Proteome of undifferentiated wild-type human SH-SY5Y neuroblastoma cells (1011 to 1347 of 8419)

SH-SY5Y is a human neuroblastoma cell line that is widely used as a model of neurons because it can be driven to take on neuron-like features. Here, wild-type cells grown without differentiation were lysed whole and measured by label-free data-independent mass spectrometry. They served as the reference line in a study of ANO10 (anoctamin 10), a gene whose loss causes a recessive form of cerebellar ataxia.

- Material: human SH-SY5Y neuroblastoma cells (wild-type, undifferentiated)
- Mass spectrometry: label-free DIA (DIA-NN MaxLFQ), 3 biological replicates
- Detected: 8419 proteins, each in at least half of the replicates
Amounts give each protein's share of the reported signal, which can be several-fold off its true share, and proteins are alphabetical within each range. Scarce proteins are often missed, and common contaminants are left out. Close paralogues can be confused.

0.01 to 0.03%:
- ACAT2 [Q9BWD1]
- ACIN1 [Q9UKV3]
- ACTL6A [O96019]
- ADAR [P55265]
- ADD1 [P35611]
- AFAP1 [Q8N556]
- AGK [Q53H12]
- AIFM1 [O95831]
- AIMP2 [Q13155]
- AK1 [P00568]
- AK3 [Q9UIJ7]
- AKR1E2 [Q96JD6]
- ALCAM [Q13740]
- ALDH2 [P05091]
- ALDH5A1 [P51649]
- AMPD2 [Q01433]
- AP1B1 [Q10567]
- AP2A1 [O95782]
- AP3B1 [O00203]
- ARHGEF2 [Q92974]
- ARL2 [P36404]
- ARPC5L [Q9BPX5]
- ATAD3A [Q9NVI7]
- ATP13A3 [Q9H7F0]
- ATP1B1 [P05026]
- ATP2B4 [P23634]
- ATP6V1B2 [P21281]
- ATP6V1E1 [P36543]
- BAG6 [P46379]
- BAZ1B [Q9UIG0]
- BCAT1 [P54687]
- BROX [Q5VW32]
- BYSL [Q13895]
- C1orf198 [Q9H425]
- CARM1 [Q86X55]
- CARS1 [P49589]
- CASP3 [P42574]
- CBFB [Q13951]
- CCDC124 [Q96CT7]
- CDC5L [Q99459]
- CDK2 [P24941]
- CDK6 [Q00534]
- CERS2 [Q96G23]
- CFAP20 [Q9Y6A4]
- CHD4 [Q14839]
- CHMP2A [O43633]
- CIAPIN1 [Q6FI81]
- CISD2 [Q8N5K1]
- CLINT1 [Q14677]
- CLTA [P09496]
- CNOT1 [A5YKK6]
- CNRIP1 [Q96F85]
- COL5A1 [P20908]
- COLGALT1 [Q8NBJ5]
- COPE [O14579]
- COPG2 [Q9UBF2]
- COPS2 [P61201]
- COX6C [P09669]
- CPA4 [Q9UI42]
- CPSF7 [Q8N684]
- CPT1A [P50416]
- CRABP2 [P29373]
- CRYZ [Q08257]
- CTNND1 [O60716]
- CUL1 [Q13616]
- CWC15 [Q9P013]
- CYC1 [P08574]
- DAD1 [P61803]
- DDAH1 [O94760]
- DDX18 [Q9NVP1]
- DDX23 [Q9BUQ8]
- DDX39A [O00148]
- DKC1 [O60832]
- DLAT [P10515]
- DNAJB1 [P25685]
- DNM1 [Q05193]
- DNPH1 [O43598]
- DOK1 [Q99704]
- EGFR [P00533]
- EHD1 [Q9H4M9]
- EHD2 [Q9NZN4]
- EIF2A [Q9BY44]
- EIF2AK2 [P19525]
- EIF2B1 [Q14232]
- EIF3F [O00303]
- EIF3K [Q9UBQ5]
- EIF4A2 [Q14240]
- EIF4E [P06730]
- EIF4G2 [P78344]
- EIF6 [P56537]
- ELOB [Q15370]
- ELP2 [Q6IA86]
- EML4 [Q9HC35]
- EPDR1 [Q9UM22]
- ERGIC1 [Q969X5]
- ERH [P84090]
- ERLIN2 [O94905]
- ERO1A [Q96HE7]
- ETFA [P13804]
- EXOSC10 [Q01780]
- FAF2 [Q96CS3]
- FAM98B [Q52LJ0]
- FARSB [Q9NSD9]
- FGF2 [P09038]
- FHL2 [Q14192]
- FKBP2 [P26885]
- FLOT1 [O75955]
- FN3KRP [Q9HA64]
- GAA [P10253]
- GFPT1 [Q06210]
- GLG1 [Q92896]
- GLOD4 [Q9HC38]
- GMPPB [Q9Y5P6]
- GNAI2 [P04899]
- GNAS [Q5JWF2]
- GNL2 [Q13823]
- GPX4 [P36969]
- GPX8 [Q8TED1]
- GRHPR [Q9UBQ7]
- GSN [P06396]
- GTF2B [Q00403]
- GTPBP4 [Q9BZE4]
- HDAC2 [Q92769]
- HEXB [P07686]
- HGS [O14964]
- HNRNPUL1 [Q9BUJ2]
- HSD17B12 [Q53GQ0]
- HSPE1 [P61604]
- IDE [P14735]
- IFI16 [Q16666]
- IGF2R [P11717]
- IMPA1 [P29218]
- IPO4 [Q8TEX9]
- IQGAP2 [Q13576]
- ITGAV [P06756]
- JPT2 [Q9H910]
- KLC1 [Q07866]
- KPNA3 [O00505]
- KTN1 [Q86UP2]
- LAMB1 [P07942]
- LAMP5 [Q9UJQ1]
- LANCL1 [O43813]
- LAP3 [P28838]
- LBR [Q14739]
- LEMD2 [Q8NC56]
- LIMD2 [Q9BT23]
- LMCD1 [Q9NZU5]
- LMTK2 [Q8IWU2]
- LONP1 [P36776]
- LSM7 [Q9UK45]
- MAD2L1 [Q13257]
- MARCKSL1 [P49006]
- MAT2B [Q9NZL9]
- MEMO1 [Q9Y316]
- MEST [Q5EB52]
- METAP1 [P53582]
- MOGS [Q13724]
- MRPL21 [Q7Z2W9]
- MRPL23 [Q16540]
- MRPL58 [Q14197]
- MSH2 [P43246]
- MTA2 [O94776]
- MTR [Q99707]
- MYO1B [O43795]
- NAA50 [Q9GZZ1]
- NAE1 [Q13564]
- NANS [Q9NR45]
- NAT10 [Q9H0A0]
- NAXE [Q8NCW5]
- NCBP1 [Q09161]
- NCKAP1 [Q9Y2A7]
- NDUFA13 [Q9P0J0]
- NECAP2 [Q9NVZ3]
- NEDD8 [Q15843]
- NHP2 [Q9NX24]
- NIBAN2 [Q96TA1]
- NIPSNAP2 [O75323]
- NIT2 [Q9NQR4]
- NME4 [O00746]
- NNT [Q13423]
- NOC2L [Q9Y3T9]
- NOP2 [P46087]
- NOP58 [Q9Y2X3]
- NSDHL [Q15738]
- NSL1 [Q96IY1]
- NSUN2 [Q08J23]
- NT5DC2 [Q9H857]
- NUDCD1 [Q96RS6]
- NUDT5 [Q9UKK9]
- NUMA1 [Q14980]
- NUP93 [Q8N1F7]
- OCIAD2 [Q56VL3]
- OGDH [Q02218]
- OXSR1 [O95747]
- P3H1 [Q32P28]
- PABPN1 [Q86U42]
- PAIP1 [Q9H074]
- PARN [O95453]
- PDCD10 [Q9BUL8]
- PDXK [O00764]
- PFAS [O15067]
- PFKM [P08237]
- PGM2 [Q96G03]
- PHF3 [Q92576]
- PHF6 [Q8IWS0]
- PHYKPL [Q8IUZ5]
- PIN1 [Q13526]
- PIN4 [Q9Y237]
- PMPCB [O75439]
- PMVK [Q15126]
- PNP [P00491]
- POLE3 [Q9NRF9]
- POR [P16435]
- PPFIBP1 [Q86W92]
- PPID [Q08752]
- PPIF [P30405]
- PPP1CC [P36873]
- PPP1R18 [Q6NYC8]
- PPP5C [P53041]
- PRKAR1A [P10644]
- PRKAR2A [P13861]
- PRKCA [P17252]
- PRPF40A [O75400]
- PRPF6 [O94906]
- PRPS1 [P60891]
- PRRC2C [Q9Y520]
- PSAT1 [Q9Y617]
- PSMA5 [P28066]
- PSPC1 [Q8WXF1]
- PSPH [P78330]
- PTPA [Q15257]
- PTPN11 [Q06124]
- PYCR2 [Q96C36]
- PYM1 [Q9BRP8]
- QKI [Q96PU8]
- RAB1A [P62820]
- RAB33B [Q9H082]
- RALA [P11233]
- RALBP1 [Q15311]
- RBM12 [Q9NTZ6]
- RBM39 [Q14498]
- RIC8A [Q9NPQ8]
- RNPS1 [Q15287]
- RO60 [P10155]
- RPA1 [P27694]
- RRBP1 [Q9P2E9]
- RRP12 [Q5JTH9]
- SART3 [Q15020]
- SBF1 [O95248]
- SCAMP3 [O14828]
- SCYL1 [Q96KG9]
- SDE2 [Q6IQ49]
- SEC23A [Q15436]
- SEC24D [O94855]
- SEC62 [Q99442]
- SEPTIN10 [Q9P0V9]
- SEPTIN6 [Q14141]
- SERPINE1 [P05121]
- SET [Q01105]
- SF3B6 [Q9Y3B4]
- SFXN3 [Q9BWM7]
- SH3GL1 [Q99961]
- SH3PXD2B [A1X283]
- SHROOM3 [Q8TF72]
- SLC25A13 [Q9UJS0]
- SLC35B2 [Q8TB61]
- SMARCA5 [O60264]
- SMC2 [O95347]
- SMC4 [Q9NTJ3]
- SMN1 [Q16637]
- SMU1 [Q2TAY7]
- SNRNP40 [Q96DI7]
- SNRPF [P62306]
- SNX6 [Q9UNH7]
- SOAT1 [P35610]
- SON [P18583]
- SPAG9 [O60271]
- SRP68 [Q9UHB9]
- SRP72 [O76094]
- SRPRA [P08240]
- SRRM1 [Q8IYB3]
- SRRM2 [Q9UQ35]
- SRSF10 [O75494]
- SRSF5 [Q13243]
- STOML2 [Q9UJZ1]
- STT3B [Q8TCJ2]
- SUCLG1 [P53597]
- SYNM [O15061]
- TAPBP [O15533]
- TBCD [Q9BTW9]
- TCEA1 [P23193]
- TCOF1 [Q13428]
- TFAM [Q00059]
- THOP1 [P52888]
- TIAL1 [Q01085]
- TIMM50 [Q3ZCQ8]
- TM9SF4 [Q92544]
- TMA7 [Q9Y2S6]
- TMX2 [Q9Y320]
- TOP2A [P11388]
- TP53I3 [Q53FA7]
- TPBG [Q13641]
- TPP2 [P29144]
- TPR [P12270]
- TRA2A [Q13595]
- TRAP1 [Q12931]
- TRIM25 [Q14258]
- TRIP11 [Q15643]
- TRIP13 [Q15645]
- TSG101 [Q99816]
- TSN [Q15631]
- TSNAX [Q99598]
- TTC5 [Q8N0Z6]
- TTC9C [Q8N5M4]
- TUBG1 [P23258]
- TWF1 [Q12792]
- TXLNA [P40222]
- TXNDC17 [Q9BRA2]
- TYMS [P04818]
- UBE2K [P61086]
- UBFD1 [O14562]
- UFC1 [Q9Y3C8]
- UFD1 [Q92890]
- UNC45A [Q9H3U1]
- UROD [P06132]
- USP11 [P51784]
- UTP18 [Q9Y5J1]
- UTRN [P46939]
- VAT1L [Q9HCJ6]
- VPS25 [Q9BRG1]
- WARS1 [P23381]
- WBP11 [Q9Y2W2]
- WDR18 [Q9BV38]
- XPNPEP1 [Q9NQW7]
- YLPM1 [P49750]
- ZC3H7A [Q8IWR0]
- ZNF207 [O43670]